# NCU02126 (Isovaleryl-CoA dehydrogenase) in Neurospora crassa

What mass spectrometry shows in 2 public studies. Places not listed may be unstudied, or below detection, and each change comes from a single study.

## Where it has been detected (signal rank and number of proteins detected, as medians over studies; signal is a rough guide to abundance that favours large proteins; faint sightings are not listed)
* conidia: #620 of 3600 (1 study)
* mycelium: #1500 of 3600 (1 study)
* cultured cells: #1600 of 3600 (1 study)